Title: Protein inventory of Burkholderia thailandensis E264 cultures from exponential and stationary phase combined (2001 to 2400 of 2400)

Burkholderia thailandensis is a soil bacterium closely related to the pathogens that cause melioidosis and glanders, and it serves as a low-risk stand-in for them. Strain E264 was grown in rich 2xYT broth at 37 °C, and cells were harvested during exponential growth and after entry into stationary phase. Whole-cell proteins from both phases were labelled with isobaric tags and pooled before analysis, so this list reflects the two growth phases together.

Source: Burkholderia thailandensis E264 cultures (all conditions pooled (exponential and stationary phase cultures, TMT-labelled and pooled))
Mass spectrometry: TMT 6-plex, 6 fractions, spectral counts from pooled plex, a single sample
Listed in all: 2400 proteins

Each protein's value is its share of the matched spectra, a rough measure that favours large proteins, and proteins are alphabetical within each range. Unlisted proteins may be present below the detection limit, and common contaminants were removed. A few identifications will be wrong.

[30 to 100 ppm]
Symbol,Name
aat,Leucyl/phenylalanyl-tRNA--protein transferase
accA-1,Acetyl-coenzyme A carboxylase carboxyl transferase subunit alpha 1
ahpF,Alkyl hydroperoxide reductase subunit
aroE,Shikimate dehydrogenase (NADP(+))
asnB-1,Asparagine synthase (Glutamine-hydrolyzing)
atpG-2,"ATP synthase F1, gamma subunit"
atsR,Sensor histidine kinase AtsR
bioF,8-amino-7-oxononanoate synthase
BTH_I0013,Type II secretion system protein I
BTH_I0053,"Oxidoreductase, short-chain dehydrogenase/reductase family"
BTH_I0060,Acyl-CoA dehydrogenase
BTH_I0072,Catalase-related peroxidase
BTH_I0083,YaeQ protein family
BTH_I0101,PLD phosphodiesterase domain-containing protein
BTH_I0107,"Possible transcriptional regulator, XRE family"
BTH_I0112,WYL domain-containing protein
BTH_I0119,Gp29
BTH_I0121,"Uncharacterized domain 1, putative"
BTH_I0135,DNA-binding response regulator
BTH_I0153,"Transcriptional regulator, AraC family"
BTH_I0155,AmpG-related permease
BTH_I0176,Phytanoyl-CoA dioxygenase (PhyH) family
BTH_I0189,Glucarate dehydratase
BTH_I0208,Amino acid permease
BTH_I0224,"Dipeptide ABC transporter, ATP-binding protein"
BTH_I0225,GumN family protein
BTH_I0231,HTH marR-type domain-containing protein
BTH_I0237,"Flagella synthesis protein FlgN, putative"
BTH_I0248,Muramidase FlgJ
BTH_I0260,Porin
BTH_I0267,Porin
BTH_I0271,Uncharacterized protein
BTH_I0286,TPM_phosphatase domain-containing protein
BTH_I0312,YbaK/ebsC protein
BTH_I0347,Metallo-beta-lactamase family protein
BTH_I0350,"Transcriptional regulator, MarR family"
BTH_I0351,"Oxidoreductase, short-chain dehydrogenase/reductase family"
BTH_I0367,D-beta-D-heptose 1-phosphate adenylyltransferase
BTH_I0379,Alpha/beta hydrolase
BTH_I0388,"Transcriptional regulator, LysR family"
BTH_I0404,Thioesterase domain protein
BTH_I0412,Phosphocarrier protein HPr
BTH_I0436,SCO1/SenC family protein
BTH_I0448,SIS domain protein
BTH_I0480,Adenine DNA glycosylase
BTH_I0489,LPS export ABC transporter periplasmic protein LptC
BTH_I0492,Potassium efflux system protein
BTH_I0495,Thiamin pyrophosphokinase-related protein
BTH_I0512,Uncharacterized protein
BTH_I0530,Amino acid--[acyl-carrier-protein] ligase
BTH_I0552,GBBH-like_N domain-containing protein
BTH_I0572,"ABC transporter, ATP-binding/permease protein"
BTH_I0588,Gamma-glutamylcyclotransferase
BTH_I0594,DNA-binding protein
BTH_I0598,Glycerol uptake facilitator protein
BTH_I0601,Hypothetical exported protein
BTH_I0603,Glycerol-3-phosphate regulon repressor
BTH_I0617,DUF4142 domain-containing protein
BTH_I0619,Cholesterol oxidase
BTH_I0627,Transgly domain-containing protein
BTH_I0659,zf-CHCC domain-containing protein
BTH_I0670,Acylhydrolase
BTH_I0679,"Transcriptional regulator, TetR family"
BTH_I0684,Xylulokinase
BTH_I0685,"Transcriptional regulator, AraC family"
BTH_I0687,S-formylglutathione hydrolase
BTH_I0689,"Cation ABC transporter, ATP-binding protein, putative"
BTH_I0691,Ferric uptake regulation protein
BTH_I0706,Aldehyde dehydrogenase family protein
BTH_I0715,DUF72 domain-containing protein
BTH_I0723,t(6)A37 threonylcarbamoyladenosine biosynthesis protein TsaE
BTH_I0725,Methylated-DNA--[protein]-cysteine S-methyltransferase
BTH_I0782,Peptidyl-prolyl cis-trans isomerase
BTH_I0793,NAD-dependent epimerase/dehydratase family protein
BTH_I0812,"Ribose operon repressor, putative"
BTH_I0820,CbiX
BTH_I0824,"DNA polymerase III, chi subunit, putative"
BTH_I0836,"Iron compound ABC transporter, ATP-binding protein"
BTH_I0843,Bifunctional adenosylcobalamin biosynthesis protein
BTH_I0869,COG1396:Predicted transcriptional regulators
BTH_I0870,"Methlytransferase, UbiE/COQ5 family"
BTH_I0895,Uncharacterized protein
BTH_I0901,AAA_28 domain-containing protein
BTH_I0904,YbhB/YbcL family Raf kinase inhibitor-like protein
BTH_I0928,"Site-specific recombinase, phage integrase family"
BTH_I0935,Transporter
BTH_I0953,Glyoxalase-like_dom domain-containing protein
BTH_I0980,MliC domain-containing protein
BTH_I0986,Probable transglycosylase BTH_I0986
BTH_I0990,Lipopolysaccharide core biosynthesis heptosyltransferase
BTH_I0991,Lipopolysaccharide core biosynthesis glycosyltransferase
BTH_I0992,Integral membrane protein-like protein
BTH_I0995,Photosystem reaction center subunit H
BTH_I0997,"RNA polymerase sigma-70 factor, ECF family"
BTH_I1030,Protozoan/cyanobacterial globin family protein
BTH_I1049,CDP-diacylglycerol--serine O-phosphatidyltransferase
BTH_I1052,Carbonic anhydrase
BTH_I1079,Acyl-CoA dehydrogenase domain protein
BTH_I1085,"Phosphoglycerate mutase, putative"
BTH_I1090,UPF0246 protein BTH_I1090
BTH_I1124,Glutathione-dependent peroxiredoxin
BTH_I1130,"Pyrophosphatase, NUDIX family"
BTH_I1148,"Hypoxanthine-guanine phosphoribosyltransferase, putative"
BTH_I1151,Deaminase
BTH_I1160,MJ0042 family finger-like domain protein
BTH_I1192,Ribosomal RNA small subunit methyltransferase E
BTH_I1200,"Transcriptional regulator, LysR family"
BTH_I1213,DNA polymerase III subunit delta
BTH_I1216,"Transcriptional regulator, RpiR family"
BTH_I1220,Gluconokinase
BTH_I1227,"Glutamate/aspartate ABC transporter, permease protein"
BTH_I1243,"Phosphoglycerate mutase, putative"
BTH_I1261,NAD(P) transhydrogenase subunit beta
BTH_I1271,"Cytochrome b561, putative"
BTH_I1290,"Glycolate oxidase, subunit GlcE"
BTH_I1293,Corrinoid adenosyltransferase
BTH_I1298,YhdP central domain-containing protein
BTH_I1318,DUF4440 domain-containing protein
BTH_I1326,"Glycosyltransferase, putative"
BTH_I1338,WcbO
BTH_I1340,Putative capsular polysaccharide biosynthesis protein WcbQ
BTH_I1343,8-amino-7-oxononanoate synthase
BTH_I1377,4HBT domain-containing protein
BTH_I1395,"FAD-binding monooxygenase, PheA/TfdB family"
BTH_I1417,2-hydroxychromene-2-carboxylate isomerase
BTH_I1481,Epimerase/dehydratase
BTH_I1511,DUF1439 domain-containing protein
BTH_I1516,Quinone oxidoreductase
BTH_I1523,DUF2520 domain-containing protein
BTH_I1535,"ISBma1, transposase"
BTH_I1549,"Amino acid ABC transporter, periplasmic amino acid-binding protein"
BTH_I1568,"Acetyltransferase, GNAT family"
BTH_I1573,Voltage gated chloride channel family protein
BTH_I1582,Heme chaperone HemW
BTH_I1610,Guanine deaminase
BTH_I1613,"Xanthine dehydrogenase accessory protein XdhC, putative"
BTH_I1619,TPR domain protein
BTH_I1714,23S rRNA accumulation protein YceD
BTH_I1750,Copper chaperone PCu(A)C
BTH_I1751,SCO1/SenC family protein
BTH_I1754,"ISBma3, transposase"
BTH_I1766,"Syl transferase, group 2 family protein"
BTH_I1770,"Lipoprotein, putative"
BTH_I1795,SufD domain protein
BTH_I1815,Deoxyribodipyrimidine photolyase
BTH_I1821,Histidine utilization repressor
BTH_I1827,"Glutamine amidotransferase, class I"
BTH_I1850,Sensor protein
BTH_I1873,Protein-tyrosine-phosphatase
BTH_I1898,Bacterial transferase hexapeptide repeat protein
BTH_I1947,Acetyltransferase
BTH_I1950,AcrB/AcrD/AcrF family protein
BTH_I1951,Multidrug efflux RND membrane fusion protein MexE
BTH_I1953,Peptide synthetase-domain protein
BTH_I1965,Acyltransferase family protein
BTH_I1980,"ABC transporter, permease protein"
BTH_I1983,Patatin-like phospholipase
BTH_I2068,2-oxo-4-hydroxy-4-carboxy-5-ureidoimidazoline decarboxylase
BTH_I2073,Chlorohydrolase family protein
BTH_I2075,Dodecin domain-containing protein
BTH_I2076,Oxidoreductase
BTH_I2098,"Phytoene synthase, putative"
BTH_I2102,Uncharacterized protein
BTH_I2137,BolA-like protein
BTH_I2144,Thiolase family protein
BTH_I2151,NRDE family protein
BTH_I2174,"Transcriptional regulator, LysR family"
BTH_I2214,Zinc-dependent peptidase
BTH_I2216,"Transcriptional regulator, MerR family"
BTH_I2268,AsmA family protein
BTH_I2285,"Transcription regulator, Cro/CI family-related protein"
BTH_I2293,"Transcriptional regulator, LysR family"
BTH_I2301,DUF3022 domain-containing protein
BTH_I2312,YCII-related domain superfamily
BTH_I2319,Uncharacterized protein
BTH_I2323,"Copper ABC transporter, ATP-binding protein"
BTH_I2363,Polyketide synthase
BTH_I2376,"Long-chain-fatty-acid--CoA ligase, putative"
BTH_I2391,"Transcriptional regulator, MarR family"
BTH_I2404,"Carboxylesterase, putative"
BTH_I2406,"Magnesium-chelatase, subunit D/I family"
BTH_I2414,Formyl_trans_N domain-containing protein
BTH_I2416,L-ornithine 5-monooxygenase
BTH_I2417,"Non-ribosomal peptide synthetase, putative"
BTH_I2466,Alpha-ketoglutarate permease
BTH_I2474,"D-xylose ABC transporter, ATP-binding protein"
BTH_I2504,Enoyl-CoA hydratase/isomerase family protein
BTH_I2506,UPF0303 protein BTH_I2506
BTH_I2534,Sigma-54 dependent transcriptional regulator
BTH_I2558,"Transcriptional regulator, MarR family"
BTH_I2622,Ser/Thr protein phosphatase family protein
BTH_I2643,SIS domain protein
BTH_I2651,"Branched-chain amino acid ABC transporter, ATP-binding protein, putative"
BTH_I2681,SCPU domain-containing protein
BTH_I2701,T6SS Phospholipase effector Tle1-like catalytic domain-containing protein
BTH_I2711,Uncharacterized protein
BTH_I2731,DNA-binding protein
BTH_I2752,"Lipoprotein NlpD, putative"
BTH_I2757,L-ornithine N(alpha)-acyltransferase
BTH_I2767,Phosphate regulon sensor protein PhoR
BTH_I2817,"Oxidoreductase, short-chain dehydrogenase/reductase family"
BTH_I2865,"Transcriptional regulator, putative"
BTH_I2870,Thioredoxin peroxidase
BTH_I2871,EAL domain protein
BTH_I2872,HDOD domain-containing protein
BTH_I2910,Anthranilate synthase component II
BTH_I2913,Adenylate cyclase
BTH_I2919,Uncharacterized protein
BTH_I2925,HAD-superfamily hydrolase
BTH_I2937,"Chaperone protein, putative"
BTH_I2944,WHy domain-containing protein
BTH_I2951,Uncharacterized protein
BTH_I2961,GPW_gp25 domain-containing protein
BTH_I2996,BolA/YrbA family protein-related protein
BTH_I3016,"Outer membrane protein, OmpW family"
BTH_I3017,Glycerophosphoryl diester phosphodiesterase
BTH_I3034,Cytochrome c assembly family protein
BTH_I3098,Phenylacetic acid degradation protein PaaB
BTH_I3113,Flavodoxin domain protein
BTH_I3119,Transcriptional regulatory protein
BTH_I3145,Cytochrome c family protein
BTH_I3152,Exonuclease
BTH_I3171,"Phytoene dehydrogenase, putative"
BTH_I3192,BadF/BadG/BcrA/BcrD ATPase family superfamily
BTH_I3216,Streptogramin acetyl transferase
BTH_I3305,Cyclohexadienyl dehydratase
BTH_II0010,"Transcriptional regulator, TetR family"
BTH_II0011,DUF1348 domain-containing protein
BTH_II0016,Glutathione S-transferase
BTH_II0024,"Transcriptional regulator, PadR family"
BTH_II0038,Aldehyde dehydrogenase
BTH_II0046,"3-oxoadipate CoA-transferase, alpha subunit"
BTH_II0048,"3-carboxy-cis,cis-muconate cycloisomerase"
BTH_II0055,Sulfide:quinone oxidoreductase
BTH_II0082,HTH araC/xylS-type domain-containing protein
BTH_II0097,DUF2875 domain-containing protein
BTH_II0151,Flagellin
BTH_II0205,Epimerase domain-containing protein
BTH_II0213,"Probable glucan 1,4-a-glucosidase"
BTH_II0222,"Glutamate/aspartate ABC transporter, periplasmic glutamate/aspartate-binding protein"
BTH_II0231,Pyoverdin chromophore biosynthetic protein PvcC
BTH_II0275,ComA operon protein 2
BTH_II0309,Sphingosine-1-phosphate lyase
BTH_II0350,"Transcriptional regulator, LysR family"
BTH_II0364,DUF488 domain-containing protein
BTH_II0379,Serine metalloprotease
BTH_II0380,X-prolyl-dipeptidyl aminopeptidase
BTH_II0400,Uncharacterized protein
BTH_II0402,"Hydrolase, alpha/beta fold family"
BTH_II0430,DUF1269 domain-containing protein
BTH_II0457,Cytochrome c family protein
BTH_II0458,DUF3562 domain-containing protein
BTH_II0496,Na+/H+ antiporter
BTH_II0504,Chemotaxis protein cheW
BTH_II0515,"ABC transporter, permease protein/ATP-binding protein"
BTH_II0528,"Lipoprotein, putative"
BTH_II0529,"Membrane protein, putative"
BTH_II0533,DGPF domain superfamily
BTH_II0551,Glycosyltransferase
BTH_II0556,DUF2384 domain-containing protein
BTH_II0579,FMN-dependent dehydrogenase
BTH_II0591,"Molybdenum ABC transporter, ATP-binding protein"
BTH_II0598,"Transcriptional regulator, MarR family"
BTH_II0634,"Lipoprotein NlpD, putative"
BTH_II0667,Glyoxalase family protein family
BTH_II0680,Methyltransferase
BTH_II0695,"Glycosyl transferase, group 1 family protein"
BTH_II0703,YihY family protein
BTH_II0706,"Uncharacterized ACR, COG1434 family"
BTH_II0766,DNA-binding response regulator
BTH_II0769,"Type IV pilus biogenesis protein PilN, putative"
BTH_II0772,Type II/IV secretion system protein
BTH_II0783,Uncharacterized protein
BTH_II0789,HipB domain protein
BTH_II0793,Cellulose synthase operon protein C
BTH_II0809,"Transcriptional regulator, AsnC family"
BTH_II0814,"Transcriptional regulator, LysR family"
BTH_II0831,Type III secretion system protein BsaR
BTH_II0880,FGE-sulfatase domain-containing protein
BTH_II0912,Hypothetical exported protein
BTH_II0927,Acetyl-CoA synthetase
BTH_II0952,DUF2827 domain-containing protein
BTH_II0959,Protein-tyrosine-phosphatase
BTH_II0962,Aminomethyltransferase
BTH_II0976,YgbK domain protein
BTH_II0980,"Transcriptional regulator, MerR family"
BTH_II1007,Histidine kinase
BTH_II1041,PANL12
BTH_II1083,Prolyl oligopeptidase family protein
BTH_II1100,"Leucine-responsive regulatory protein, putative"
BTH_II1120,"Transcriptional regulator, LysR family"
BTH_II1123,O-methyltransferase family protein
BTH_II1150,DUF3348 domain-containing protein
BTH_II1188,Histidine kinase
BTH_II1194,"Potassium efflux system protein, putative"
BTH_II1195,"Oxidoreductase, short chain dehydrogenase/reductase family"
BTH_II1211,Malonyl CoA-acyl carrier protein transacylase
BTH_II1218,AMP-binding domain protein
BTH_II1245,"DNA-binding response regulator, putative"
BTH_II1256,"Thioredoxin, probable NMB1958, putative"
BTH_II1261,Hydrogenase-4 component B
BTH_II1269,DUF2249 domain-containing protein
BTH_II1280,"O-methyltransferase family protein, putative"
BTH_II1304,"Methyltransferase, UbiE/COQ5 family superfamily"
BTH_II1306,Thiaminase I (Thiamine pyridinylase)
BTH_II1416,"Oxidoreductase, putative"
BTH_II1458,4-carboxymuconolactone decarboxylase
BTH_II1459,"Hydrolase, alpha/beta fold family"
BTH_II1461,"Lipoprotein, putative"
BTH_II1462,Response regulatory domain-containing protein
BTH_II1481,N-hydroxyarylamine O-acetyltransferase
BTH_II1485,"Transcriptional regulator, AsnC family"
BTH_II1510,"Autoinducer-binding transcriptional regulator, LuxR family"
BTH_II1547,L-2-Amino-thiazoline-4-carboxylic acid hydrolase
BTH_II1567,Universal stress protein family
BTH_II1579,OmpA family domain protein
BTH_II1615,"Transcriptional regulator, LysR family"
BTH_II1659,"Transcriptional regulator, LysR family"
BTH_II1669,Polyketide biosynthesis enoyl-CoA hydratase
BTH_II1697,"Acetyltransferase, GNAT family, putative"
BTH_II1756,Acetyltransferase (GNAT) family protein
BTH_II1757,"Membrane protein, putative"
BTH_II1778,Cytochrome c
BTH_II1834,LasA protease
BTH_II1909,3-phosphonopyruvate decarboxylase
BTH_II1931,Metallo-beta-lactamase superfamily domain protein
BTH_II1934,ACP_syn_III domain-containing protein
BTH_II1978,Lipopolysaccharide heptosyltransferase II rfaC2
BTH_II2032,"Membrane protein, putative"
BTH_II2035,"Antigen, putative"
BTH_II2080,Cysteine-rich domain protein
BTH_II2104,"RND efflux system, outer membrane lipoprotein, NodT family"
BTH_II2105,Efflux pump membrane transporter
BTH_II2174,Propionate catabolism operon regulatory protein
BTH_II2185,Medium/long-chain acyl-CoA thioesterase YigI
BTH_II2206,"Acetyltransferase, GNAT family"
BTH_II2219,"Oligopeptide ABC transporter, periplasmic oligopeptide-binding protein"
BTH_II2250,HTH cro/C1-type domain-containing protein
BTH_II2290,MltA-interacting protein MipA family
BTH_II2296,4-phosphopantetheinyl transferase family protein
BTH_II2314,APH domain-containing protein
BTH_II2337,TenA family transcriptional regulator
BTH_II2338,Sensory box/GGDEF/EAL domain protein
BTH_II2351,Lipoprotein VacJ
BTH_II2358,PNP_UDP_1 domain-containing protein
BTH_II2366,Histidine kinase
BTH_II2368,"Sigma-70 factor, putative"
cadR,Cd(II)/Pb(II)-responsive transcriptional regulator
coaX,Type III pantothenate kinase
cobM,Precorrin-4 C11-methyltransferase
cpdA,"3',5'-cyclic adenosine monophosphate phosphodiesterase CpdA"
cstA,Carbon starvation protein A
cueR,Cu(I)-responsive transcriptional regulator
cydB-1,"Cytochrome d ubiquinol oxidase, subunit II"
cynS,Cyanate hydratase
dctB,Histidine kinase
deoA,Thymidine phosphorylase
dusA,tRNA-dihydrouridine(20/20a) synthase
flgH-1,Flagellar L-ring protein
ftsW,Probable peptidoglycan glycosyltransferase FtsW
gluQ,Glutamyl-Q tRNA(Asp) synthetase
gph-1,"Phosphoglycolate phosphatase, bacterial"
gspF,General secretion pathway protein F
hemA,Glutamyl-tRNA reductase
hisC-1,Histidinol-phosphate aminotransferase
hisI,Phosphoribosyl-AMP cyclohydrolase
hpaD,"3,4-dihydroxyphenylacetate 2,3-dioxygenase"
kdpA,Potassium-transporting ATPase potassium-binding subunit
kdsA-1,2-dehydro-3-deoxyphosphooctonate aldolase
lolD,Lipoprotein-releasing system ATP-binding protein LolD
lpdA-2,Dihydrolipoyl dehydrogenase
lpxH,"UDP-2,3-diacylglucosamine hydrolase"
miaA,tRNA dimethylallyltransferase
mnmC,tRNA 5-methylaminomethyl-2-thiouridine biosynthesis bifunctional protein MnmC
motB,Chemotaxis protein MotB
mraY,Phospho-N-acetylmuramoyl-pentapeptide-transferase
mutM,Formamidopyrimidine-DNA glycosylase
nhaR,Transcriptional activator protein NhaR
nrdR,Transcriptional repressor NrdR
nth,Endonuclease III
nuoK,NADH-quinone oxidoreductase subunit K
otsB,Trehalose 6-phosphate phosphatase
paaD,Phenylacetic acid degradation protein PaaD
pcaC,4-carboxymuconolactone decarboxylase
pcm,Protein-L-isoaspartate O-methyltransferase
pdhA,Pyruvate dehydrogenase E1 component subunit alpha
prpF,Probable AcnD-accessory protein PrpF
purR,Ribose operon repressor RbsR PA1949
rdgB,dITP/XTP pyrophosphatase
rlmE,Ribosomal RNA large subunit methyltransferase E
rnpA,Ribonuclease P protein component
rodA,Peptidoglycan glycosyltransferase MrdB
secE,Protein translocase subunit SecE
surE,5'-nucleotidase SurE
trmL,tRNA (cytidine(34)-2'-O)-methyltransferase
ubiC,Probable chorismate pyruvate-lyase
xerC,Tyrosine recombinase XerC
xylB-2,Xylulose kinase
ybeY,Endoribonuclease YbeY
ydiU,Protein nucleotidyltransferase YdiU